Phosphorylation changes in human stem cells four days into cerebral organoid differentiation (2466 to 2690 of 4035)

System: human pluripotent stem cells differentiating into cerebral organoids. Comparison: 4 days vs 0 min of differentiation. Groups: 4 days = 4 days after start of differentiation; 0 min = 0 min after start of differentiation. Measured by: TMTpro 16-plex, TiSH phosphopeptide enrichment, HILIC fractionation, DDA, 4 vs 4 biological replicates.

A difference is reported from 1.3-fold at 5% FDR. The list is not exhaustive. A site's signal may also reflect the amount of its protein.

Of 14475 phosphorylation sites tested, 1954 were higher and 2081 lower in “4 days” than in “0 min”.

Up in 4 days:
gene,site,accession,protein name,factor,consistent replicates
CARS1,S307,P49589,"Cysteine--tRNA ligase, cytoplasmic",1.5x,4/4
ALKBH5,S361,Q6P6C2,RNA demethylase ALKBH5,1.5x,2/2
KDM1B,S247,Q8NB78,Lysine-specific histone demethylase 1B,1.5x,4/4
DENND4C,S1613,Q5VZ89,DENN domain-containing protein 4C,1.5x,3/3
PALM,T141,O75781,Paralemmin-1,1.5x,4/4
DYNC2I1,S457,Q8WVS4,Cytoplasmic dynein 2 intermediate chain 1,1.5x,3/3
CCM2,S384,Q9BSQ5,Cerebral cavernous malformations 2 protein,1.5x,3/3
DNTTIP2,S512,Q5QJE6,Deoxynucleotidyltransferase terminal-interacting protein 2,1.5x,2/2
REM2,S27,Q8IYK8,GTP-binding protein REM 2,1.5x,4/4
CDV3,S107,Q9UKY7,Protein CDV3 homolog,1.5x,4/4
SLC8A2,S622,Q9UPR5,Sodium/calcium exchanger 2,1.5x,4/4
BRF1,S553,Q92994,Transcription factor IIIB 90 kDa subunit,1.5x,4/4
BNIP2,S235,J3KN59,BCL2/adenovirus E1B 19 kDa protein-interacting protein 2,1.5x,3/3
KIAA1191,S182,Q96A73,Putative monooxygenase p33MONOX,1.5x,4/4
GPSM1,S471,Q86YR5,G-protein-signaling modulator 1,1.5x,4/4
SGTA,T303,O43765,Small glutamine-rich tetratricopeptide repeat-containing protein alpha,1.5x,4/4
LMOD1,S555,P29536,Leiomodin-1,1.5x,4/4
FOXK1,S420,P85037,Forkhead box protein K1,1.5x,3/3
IWS1,S315,Q96ST2,Protein IWS1 homolog,1.5x,4/4
TP53BP1,S222,Q12888,TP53-binding protein 1,1.5x,4/4
EPB41L1,S541,Q9H4G0,Band 4.1-like protein 1,1.5x,4/4
RAPGEF2,S1022,Q9Y4G8,Rap guanine nucleotide exchange factor 2,1.5x,4/4
NUCKS1,S214,Q9H1E3,Nuclear ubiquitous casein and cyclin-dependent kinase substrate 1,1.5x,4/4
GTF3C3,S367,Q9Y5Q9,General transcription factor 3C polypeptide 3,1.5x,3/3
PLEKHG3,S640,A1L390,Pleckstrin homology domain-containing family G member 3,1.5x,4/4
PRKAB1,S25,Q9Y478,5'-AMP-activated protein kinase subunit beta-1,1.5x,4/4
SAFB,S443,Q15424,Scaffold attachment factor B1,1.5x,3/3
MTDH,S298,Q86UE4,Protein LYRIC,1.5x,4/4
ERRFI1,S251,Q9UJM3,ERBB receptor feedback inhibitor 1,1.5x,4/4
TMPO,S184,P42167,"Lamina-associated polypeptide 2, isoforms beta/gamma",1.5x,4/4
MAP9,S79,Q49MG5,Microtubule-associated protein 9,1.5x,4/4
RPS6KA3,S369,P51812,Ribosomal protein S6 kinase alpha-3,1.5x,4/4
SPATA13,S78,Q96N96,Spermatogenesis-associated protein 13,1.5x,3/3
SRRT,S21,Q9BXP5,Serrate RNA effector molecule homolog,1.5x,4/4
FKBP5,S13,Q13451,Peptidyl-prolyl cis-trans isomerase FKBP5,1.5x,3/3
TTC33,S197,Q6PID6,Tetratricopeptide repeat protein 33,1.5x,4/4
CIC,S1345,Q96RK0,Protein capicua homolog,1.5x,4/4
SRSF4,S422,Q08170,Serine/arginine-rich splicing factor 4,1.5x,4/4
KAZN,S367,Q674X7,Kazrin,1.5x,4/4
PHLDB1,S563,Q86UU1,Pleckstrin homology-like domain family B member 1,1.5x,4/4
CCDC82,S219,Q8N4S0,Coiled-coil domain-containing protein 82,1.5x,4/4
MATR3,S621,P43243,Matrin-3,1.5x,4/4
MAP1A,S644,P78559,Microtubule-associated protein 1A,1.5x,3/3
BAIAP2,S366,Q9UQB8,BAR/IMD domain-containing adapter protein 2,1.5x,4/4
H1-4,S36,P10412,Histone H1.4,1.5x,4/4
CENPV,T101,Q7Z7K6,Centromere protein V,1.5x,4/4
RBMX,S189,P38159,"RNA-binding motif protein, X chromosome",1.5x,4/4
CCAR1,S697,Q8IX12,Cell division cycle and apoptosis regulator protein 1,1.5x,4/4
RREB1,S175,Q92766,Ras-responsive element-binding protein 1,1.5x,4/4
FARP1,T34,Q9Y4F1,"FERM, RhoGEF and pleckstrin domain-containing protein 1",1.5x,4/4
NRBP1,T431,Q9UHY1,Nuclear receptor-binding protein,1.5x,4/4
RASAL2,S16,Q9UJF2,Ras GTPase-activating protein nGAP,1.5x,3/3
FNDC3A,S202,Q9Y2H6,Fibronectin type-III domain-containing protein 3A,1.5x,4/4
MAML1,S451,Q92585,Mastermind-like protein 1,1.5x,4/4
MYLK,S365,Q15746,"Myosin light chain kinase, smooth muscle",1.5x,4/4
DCAF5,S794,Q96JK2,DDB1- and CUL4-associated factor 5,1.5x,4/4
ZC3H14,S515,Q6PJT7,Zinc finger CCCH domain-containing protein 14,1.5x,4/4
ITSN1,S995,Q15811,Intersectin-1,1.5x,4/4
FAM117A,S428,Q9C073,Protein FAM117A,1.5x,4/4
CLIP2,S923,Q9UDT6,CAP-Gly domain-containing linker protein 2,1.5x,4/4
GIT2,S415,Q14161,ARF GTPase-activating protein GIT2,1.5x,2/2
SNX2,S226,O60749,Sorting nexin-2,1.5x,3/3
PAF1,S394,Q8N7H5,RNA polymerase II-associated factor 1 homolog,1.5x,4/4
ANKRD11,S2374,Q6UB99,Ankyrin repeat domain-containing protein 11,1.5x,4/4
PRPF3,S619,O43395,U4/U6 small nuclear ribonucleoprotein Prp3,1.5x,4/4
KIF1C,S1033,O43896,Kinesin-like protein KIF1C,1.5x,4/4
ZC3H4,S1269,Q9UPT8,Zinc finger CCCH domain-containing protein 4,1.5x,4/4
KLC4,S519,Q9NSK0,Kinesin light chain 4,1.5x,3/3
GLCCI1,S398,Q86VQ1,Glucocorticoid-induced transcript 1 protein,1.5x,4/4
RALGPS2,S296,Q86X27,Ras-specific guanine nucleotide-releasing factor RalGPS2,1.5x,4/4
PLCH1,T568,Q4KWH8,"1-phosphatidylinositol 4,5-bisphosphate phosphodiesterase eta-1",1.5x,4/4
EIF4G1,S1209,Q04637,Eukaryotic translation initiation factor 4 gamma 1,1.5x,4/4
CLASP1,S588,Q7Z460,CLIP-associating protein 1,1.5x,4/4
MYEF2,S17,Q9P2K5,Myelin expression factor 2,1.5x,4/4
MAP1B,S1653,P46821,Microtubule-associated protein 1B,1.5x,4/4
NCOR1,S1111,O75376,Nuclear receptor corepressor 1,1.5x,4/4
PPP2R5E,S33,Q16537,Serine/threonine-protein phosphatase 2A 56 kDa regulatory subunit epsilon isoform,1.5x,4/4
SPIN1,S196,Q9Y657,Spindlin-1,1.5x,3/3
FARP1,S872,Q9Y4F1,"FERM, RhoGEF and pleckstrin domain-containing protein 1",1.5x,4/4
THOC1,S560,A0A087WWS1,THO complex subunit 1,1.5x,4/4
ADD1,S366,P35611,Alpha-adducin,1.5x,4/4
ADD3,S461,Q9UEY8,Gamma-adducin,1.5x,4/4
TPI1,S21,P60174,Triosephosphate isomerase,1.5x,4/4
DPF2,S118,Q92785,Zinc finger protein ubi-d4,1.5x,2/2
ARHGEF12,S1288,Q9NZN5,Rho guanine nucleotide exchange factor 12,1.5x,2/2
AFF4,T674,Q9UHB7,AF4/FMR2 family member 4,1.5x,4/4
ARHGEF2,S886,Q92974,Rho guanine nucleotide exchange factor 2,1.5x,4/4
MAP1B,S1965,P46821,Microtubule-associated protein 1B,1.5x,4/4
GORASP2,S432,Q9H8Y8,Golgi reassembly-stacking protein 2,1.5x,2/2
SEPTIN2,S218,Q15019,Septin-2,1.5x,4/4
MTFR1L,S238,Q9H019,Mitochondrial fission regulator 1-like,1.5x,4/4
ZNF407,S1262,Q9C0G0,Zinc finger protein 407,1.5x,4/4
RAPGEF6,T668,Q8TEU7,Rap guanine nucleotide exchange factor 6,1.5x,4/4
SETD5,S1233,Q9C0A6,SET domain-containing protein 5,1.5x,4/4
RSF1,S604,Q96T23,Remodeling and spacing factor 1,1.5x,4/4
DPF2,S142,Q92785,Zinc finger protein ubi-d4,1.5x,4/4
PODXL2,S596,Q9NZ53,Podocalyxin-like protein 2,1.5x,4/4
HIC2,S348,Q96JB3,Hypermethylated in cancer 2 protein,1.5x,4/4
ALKBH5,S64,Q6P6C2,RNA demethylase ALKBH5,1.5x,4/4
MTMR1,S646,Q13613,Myotubularin-related protein 1,1.5x,4/4
LUC7L3,T238,O95232,Luc7-like protein 3,1.5x,4/4
ELP1,S471,O95163,Elongator complex protein 1,1.5x,3/3
CBX5,S14,P45973,Chromobox protein homolog 5,1.5x,3/3
PHF14,S84,O94880,PHD finger protein 14,1.5x,4/4
IWS1,S157,Q96ST2,Protein IWS1 homolog,1.5x,4/4
ADD1,S353,P35611,Alpha-adducin,1.5x,4/4
ZNF189,S143,O75820,Zinc finger protein 189,1.5x,3/3
EIF4ENIF1,S670,Q9NRA8,Eukaryotic translation initiation factor 4E transporter,1.5x,4/4
HNRNPUL2,S193,Q1KMD3,Heterogeneous nuclear ribonucleoprotein U-like protein 2,1.5x,4/4
ASAP2,S701,O43150,"Arf-GAP with SH3 domain, ANK repeat and PH domain-containing protein 2",1.5x,3/3
RBL2,S1112,Q08999,Retinoblastoma-like protein 2,1.5x,3/3
ZMYM3,S214,Q14202,Zinc finger MYM-type protein 3,1.5x,4/4
AFF4,S180,Q9UHB7,AF4/FMR2 family member 4,1.5x,4/4

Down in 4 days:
gene,residue,accession,description,factor,consistent replicates
LARP1B,S60,Q659C4,La-related protein 1B,1.6x,4/4
FTSJ3,S584,Q8IY81,pre-rRNA 2'-O-ribose RNA methyltransferase FTSJ3,1.6x,4/4
RAI14,S419,Q9P0K7,Ankycorbin,1.6x,2/2
PNISR,T297,Q8TF01,Arginine/serine-rich protein PNISR,1.6x,3/3
BASP1,S195,P80723,Brain acid soluble protein 1,1.6x,3/3
NOP58,T482,Q9Y2X3,Nucleolar protein 58,1.6x,4/4
ZC3HC1,T28,Q86WB0,Nuclear-interacting partner of ALK,1.6x,4/4
CLSPN,S839,Q9HAW4,Claspin,1.6x,2/2
MYBBP1A,S1290,Q9BQG0,Myb-binding protein 1A,1.6x,4/4
TTC9,S105,Q92623,Tetratricopeptide repeat protein 9A,1.6x,4/4
ARMCX2,S70,Q7L311,Armadillo repeat-containing X-linked protein 2,1.6x,3/3
EFHD2,S74,Q96C19,EF-hand domain-containing protein D2,1.6x,4/4
BICD1,S610,Q96G01,Protein bicaudal D homolog 1,1.6x,4/4
WWP2,S211,O00308,NEDD4-like E3 ubiquitin-protein ligase WWP2,1.6x,4/4
PACSIN3,S319,Q9UKS6,Protein kinase C and casein kinase substrate in neurons protein 3,1.6x,4/4
RANBP2,T1146,P49792,E3 SUMO-protein ligase RanBP2,1.6x,3/3
ZNF195,S394,O14628,Zinc finger protein 195,1.6x,3/3
HCFC1,S2020,P51610,Host cell factor 1,1.6x,2/2
RFC1,S312,P35251,Replication factor C subunit 1,1.6x,4/4
RNF185,T106,Q96GF1,E3 ubiquitin-protein ligase RNF185,1.6x,4/4
TMX2,T210,Q9Y320,Thioredoxin-related transmembrane protein 2,1.6x,4/4
CLCN7,S801,P51798,H(+)/Cl(-) exchange transporter 7,1.6x,3/3
OSBPL11,S181,Q9BXB4,Oxysterol-binding protein-related protein 11,1.6x,4/4
NUP50,S221,Q9UKX7,Nuclear pore complex protein Nup50,1.6x,4/4
IRF2BPL,S334,Q9H1B7,Probable E3 ubiquitin-protein ligase IRF2BPL,1.6x,4/4
PSIP1,S206,O75475,PC4 and SFRS1-interacting protein,1.6x,3/3
IRS2,S973,Q9Y4H2,Insulin receptor substrate 2,1.6x,4/4
PCBP1,Y183,Q15365,Poly(rC)-binding protein 1,1.6x,3/3
KPNA2,T61,P52292,Importin subunit alpha-1,1.6x,4/4
SALL1,S586,Q9NSC2,Sal-like protein 1,1.6x,2/2
CINP,T10,Q9BW66,Cyclin-dependent kinase 2-interacting protein,1.6x,4/4
TTK,T33,P33981,Dual specificity protein kinase TTK,1.6x,3/3
MOCOS,S530,Q96EN8,Molybdenum cofactor sulfurase,1.6x,3/3
RIOK2,S380,Q9BVS4,Serine/threonine-protein kinase RIO2,1.6x,4/4
DNAJC19,S70,Q96DA6,Mitochondrial import inner membrane translocase subunit TIM14,1.6x,4/4
ZNF318,T1847,Q5VUA4,Zinc finger protein 318,1.6x,4/4
ILRUN,S222,Q9H6K1,Protein ILRUN,1.6x,3/3
ATF6,T166,P18850,Cyclic AMP-dependent transcription factor ATF-6 alpha,1.6x,3/3
SPECC1,T140,Q5M775,Cytospin-B,1.6x,4/4
SRRM2,S819,Q9UQ35,Serine/arginine repetitive matrix protein 2,1.6x,2/2
DNTTIP2,T232,Q5QJE6,Deoxynucleotidyltransferase terminal-interacting protein 2,1.6x,4/4
TCOF1,S1473,Q13428,Treacle protein,1.6x,4/4
U2SURP,T5,O15042,U2 snRNP-associated SURP motif-containing protein,1.6x,4/4
MCM10,S548,Q7L590,Protein MCM10 homolog,1.6x,3/3
MKI67,S1329,P46013,Proliferation marker protein Ki-67,1.5x,2/2
ZNF217,S570,O75362,Zinc finger protein 217,1.5x,4/4
RIF1,S2161,Q5UIP0,Telomere-associated protein RIF1,1.5x,4/4
CBL,S900,P22681,E3 ubiquitin-protein ligase CBL,1.5x,3/3
RANBP2,T1644,P49792,E3 SUMO-protein ligase RanBP2,1.5x,3/3
NGRN,S239,Q9NPE2,Neugrin,1.5x,3/3
TTLL6,S641,Q8N841,Tubulin polyglutamylase TTLL6,1.5x,3/3
LIMA1,S698,Q9UHB6,LIM domain and actin-binding protein 1,1.5x,4/4
VDAC1,S57,P21796,Non-selective voltage-gated ion channel VDAC1,1.5x,3/3
TNKS1BP1,S672,Q9C0C2,182 kDa tankyrase-1-binding protein,1.5x,4/4
BOD1L1,T1354,Q8NFC6,Biorientation of chromosomes in cell division protein 1-like 1,1.5x,4/4
CARMIL2,S1423,Q6F5E8,"Capping protein, Arp2/3 and myosin-I linker protein 2",1.5x,4/4
OSBPL3,S265,Q9H4L5,Oxysterol-binding protein-related protein 3,1.5x,4/4
PEAK1,S719,Q9H792,Inactive tyrosine-protein kinase PEAK1,1.5x,4/4
NAV1,S199,Q8NEY1,Neuron navigator 1,1.5x,3/3
CARMIL2,S1246,Q6F5E8,"Capping protein, Arp2/3 and myosin-I linker protein 2",1.5x,3/3
ANK2,S1846,Q01484,Ankyrin-2,1.5x,4/4
C18orf21,S152,Q32NC0,UPF0711 protein C18orf21,1.5x,3/3
PRR12,S386,Q9ULL5,Proline-rich protein 12,1.5x,4/4
MARK2,S390,Q7KZI7,Serine/threonine-protein kinase MARK2,1.5x,4/4
EPS8L1,S182,Q8TE68,Epidermal growth factor receptor kinase substrate 8-like protein 1,1.5x,4/4
KCTD8,S410,Q6ZWB6,BTB/POZ domain-containing protein KCTD8,1.5x,3/3
MARCKS,S27,P29966,Myristoylated alanine-rich C-kinase substrate,1.5x,4/4
FGD6,S70,Q6ZV73,"FYVE, RhoGEF and PH domain-containing protein 6",1.5x,4/4
TOR1AIP1,S315,Q5JTV8,Torsin-1A-interacting protein 1,1.5x,4/4
DDX55,S544,Q8NHQ9,ATP-dependent RNA helicase DDX55,1.5x,4/4
BAG2,S20,O95816,BAG family molecular chaperone regulator 2,1.5x,4/4
KIAA1217,S1650,Q5T5P2,Sickle tail protein homolog,1.5x,4/4
NCL,T121,P19338,Nucleolin,1.5x,4/4
MARCKS,S52,P29966,Myristoylated alanine-rich C-kinase substrate,1.5x,2/2
MAP4,S280,P27816,Microtubule-associated protein,1.5x,4/4
OIP5,S225,O43482,Protein Mis18-beta,1.5x,3/3
SLC35B2,S427,Q8TB61,Adenosine 3'-phospho 5'-phosphosulfate transporter 1,1.5x,4/4
ANKS1A,S887,Q92625,Ankyrin repeat and SAM domain-containing protein 1A,1.5x,4/4
DEPDC1B,S436,Q8WUY9,DEP domain-containing protein 1B,1.5x,4/4
CALD1,S131,Q05682,Caldesmon,1.5x,3/3
RAB31,S36,Q13636,Ras-related protein Rab-31,1.5x,4/4
RHPN2,S608,Q8IUC4,Rhophilin-2,1.5x,3/3
PRR11,S307,Q96HE9,Proline-rich protein 11,1.5x,4/4
SRRM2,S820,Q9UQ35,Serine/arginine repetitive matrix protein 2,1.5x,4/4
RANBP2,S1993,P49792,E3 SUMO-protein ligase RanBP2,1.5x,4/4
PIK3C2A,S108,O00443,Phosphatidylinositol 4-phosphate 3-kinase C2 domain-containing subunit alpha,1.5x,3/3
TP53BP1,S1430,Q12888,TP53-binding protein 1,1.5x,4/4
JPT1,S80,Q9UK76,Jupiter microtubule associated homolog 1,1.5x,4/4
PAK1IP1,S320,Q9NWT1,p21-activated protein kinase-interacting protein 1,1.5x,4/4
AMER1,S286,Q5JTC6,APC membrane recruitment protein 1,1.5x,4/4
RANBP2,T1992,P49792,E3 SUMO-protein ligase RanBP2,1.5x,3/3
RAB13,S186,P51153,Ras-related protein Rab-13,1.5x,3/3
MORC2,T733,Q9Y6X9,ATPase MORC2,1.5x,4/4
ERCC6L,S820,Q2NKX8,DNA excision repair protein ERCC-6-like,1.5x,4/4
RRAGC,S15,Q9HB90,Ras-related GTP-binding protein C,1.5x,2/2
HPS5,S563,Q9UPZ3,BLOC-2 complex member HPS5,1.5x,3/3
PKP2,S131,Q99959,Plakophilin-2,1.5x,2/2
GSE1,T433,Q14687,Genetic suppressor element 1,1.5x,3/3
MYBL2,T505,P10244,Myb-related protein B,1.5x,3/3
CSPP1,S459,Q1MSJ5,Centrosome and spindle pole-associated protein 1,1.5x,3/3
LIMCH1,S973,Q9UPQ0,LIM and calponin homology domains-containing protein 1,1.5x,4/4
DPPA4,S221,Q7L190,Developmental pluripotency-associated protein 4,1.5x,4/4
FBXO46,S240,Q6PJ61,F-box only protein 46,1.5x,4/4
MKI67,S1679,P46013,Proliferation marker protein Ki-67,1.5x,4/4
GSE1,S840,Q14687,Genetic suppressor element 1,1.5x,4/4
OFD1,S811,O75665,Centriole and centriolar satellite protein OFD1,1.5x,3/3
HTT,S1179,P42858,Huntingtin,1.5x,3/3
MREG,S213,Q8N565,Melanoregulin,1.5x,4/4
SURF6,T229,O75683,Surfeit locus protein 6,1.5x,4/4
PES1,S578,O00541,Pescadillo homolog,1.5x,4/4
ZNF687,S433,Q8N1G0,Zinc finger protein 687,1.5x,3/3
TRIP12,S169,A0A6Q8PHK0,E3 ubiquitin-protein ligase TRIP12,1.5x,4/4